MOT1 – TATA-binding protein-associated factor MOT1, Saccharomyces cerevisiae

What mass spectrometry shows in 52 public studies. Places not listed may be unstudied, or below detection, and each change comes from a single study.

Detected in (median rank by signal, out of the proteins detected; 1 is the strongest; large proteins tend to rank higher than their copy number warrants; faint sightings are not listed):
- meiotic cells	rank 1400 of 2600 (1 study)
- cultured cells	rank 1700 of 3700 (43 studies, middle half 1300 to 2100)

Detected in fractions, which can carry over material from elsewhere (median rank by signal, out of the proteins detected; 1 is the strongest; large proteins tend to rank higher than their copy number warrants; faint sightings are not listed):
- cultured cells, chromatin	rank 110 of 4300 (2 studies, 51 to 170)
- cultured cells, nucleus	rank 310 of 3400 (1 study)
- cultured cells, ribosomes	rank 530 of 1900 (1 study)
- cultured cells, crude membranes	rank 860 of 3500 (1 study)
- cultured cells, 78,000 g pellet	rank 790 of 2800 (1 study)
- cultured cells, 24,000 g pellet	rank 880 of 3400 (1 study)
- cultured cells, carbonate-washed membranes	rank 840 of 2900 (1 study)

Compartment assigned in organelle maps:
- nucleus	yeast cells

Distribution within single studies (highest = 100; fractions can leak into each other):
- fractions of cultured cells: 50 kDa filter retentate 100, 30 kDa filter retentate 82
- fractions of cultured cells: 24,000 g pellet 100, 78,000 g pellet 99, 3,000 g pellet 92, 6,000 g pellet 90, down to cytosol 4

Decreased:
- tunicamycin (4 h) vs untreated — wild-type Saccharomyces cerevisiae cells grown in SCD medium — 1.5× (n=4)
- Zeocin vs untreated, in wild-type cells — chromatin fraction of alpha-factor G1-arrested Saccharomyces cerevisiae cells — 3× (n=3)

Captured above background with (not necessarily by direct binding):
- GFP-Sgt1 pull-down vs GFP alone, after heat shock at 42 °C for 30 min — anti-GFP pull-downs from Saccharomyces cerevisiae cells expressing GFP or GFP-Sgt1 — 2.2× (n=4)

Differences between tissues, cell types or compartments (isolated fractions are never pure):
- pellet vs supernatant fraction, unstressed — high-speed sedimentation fractions of cross-linked lysate of Saccharomyces cerevisiae cells expressing Myc-tagged Tpk3 — 3.2× higher (n=3)

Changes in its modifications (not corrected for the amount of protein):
- S247 phosphorylation (P32333): rim15 deletion vs wild type, both treated with rapamycin for 1 h — Saccharomyces cerevisiae cells grown in synthetic dextrose complete medium — 2.3× higher (n=3)
- S247 phosphorylation (P32333): 8 days of starvation vs exponential growth, both untreated — Saccharomyces cerevisiae cells grown in SD medium — 8.4× lower (n=3)
- S677 phosphorylation (P32333): heat shock vs exponential growth, both untreated — Saccharomyces cerevisiae cells grown in SD medium — quantified only in exponential untreated (n=3)
- S679 phosphorylation (P32333): starvation vs exponential growth — Saccharomyces cerevisiae BY4741 cells — 3.5× higher (n=2)